== Human plasma lipids 4 hours after a control fat meal compared with fasting ==

This was the placebo arm of a crossover nutrition study. Volunteers ate a meal made with a blend of corn, safflower, sunflower and olive oils, and their plasma 4 h later was compared with the fasting sample from the same test day. Lipids were measured by reversed-phase LC-MS in positive ion mode. Most dietary fat appears in plasma as chylomicron triacylglycerol within a few hours of eating.

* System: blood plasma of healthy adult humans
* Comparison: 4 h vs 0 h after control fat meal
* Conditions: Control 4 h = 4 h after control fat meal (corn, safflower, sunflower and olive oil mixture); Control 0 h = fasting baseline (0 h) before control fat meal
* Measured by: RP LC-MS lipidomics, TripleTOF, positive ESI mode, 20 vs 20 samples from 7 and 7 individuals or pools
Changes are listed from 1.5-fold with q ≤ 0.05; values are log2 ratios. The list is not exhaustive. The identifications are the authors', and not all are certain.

Of 257 compounds tested, 36 were higher and none lower in “Control 4 h” than in “Control 0 h”.

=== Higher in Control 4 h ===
TG 42:2: +6.7, 20/20 agree; TG 42:1: +5.7, 20/20 agree; TG 44:2: +5.0, 20/20 agree; TG 48:4: +4.6, 20/20 agree; TG 48:5: +4.5, 20/20 agree; TG 40:1: +4.3, 20/20 agree; TG 40:0: +3.9, 20/20 agree; TG 46:2: +3.7, 20/20 agree; TG 42:3: +3.6, 20/20 agree; TG 44:1: +3.6, 20/20 agree; TG 46:3: +3.6, 20/20 agree; TG 46:4: +3.5, 20/20 agree; TG 59:3: +3.3, 20/20 agree; TG 48:3: +3.2, 20/20 agree; TG 42:0: +3.2, 20/20 agree.
TG 44:0: +3.2, 20/20 agree; TG 46:1: +3.0, 20/20 agree; TG 59:2: +2.7, 20/20 agree; TG 60:3: +2.6, 20/20 agree; TG 50:6: +2.6, 20/20 agree; TG 58:3: +2.5, 20/20 agree; TG 58:2: +2.4, 20/20 agree; TG 58:1: +2.4, 20/20 agree; TG 57:1: +2.3, 20/20 agree; TG 56:1: +2.2, 20/20 agree; TG 60:4: +2.1, 20/20 agree; TG 60:2: +2.1, 20/20 agree; TG 56:2: +1.8, 20/20 agree; TG 62:3: +1.8, 19/20 agree; TG 48:2: +1.7, 20/20 agree.
TG 54:6: +1.6, 19/20 agree; TG 46:5: +1.6, 20/20 agree; TG 54:5: +1.5, 20/20 agree; TG 48:6: +1.4, 20/20 agree; TG 57:2: +1.4, 20/20 agree; TG 54:4: +1.4, 20/20 agree.

Triacylglycerols dominate the rises. Those with 40 to 48 total carbons, such as TG 42:2 and TG 44:2, show the largest folds, and very long species such as TG 59:3 and TG 60:3 also go up. The folds are generally smaller than at 2 h, in keeping with clearance of meal-derived triglyceride over time. The 20 samples per group come from 7 people tested on repeated days.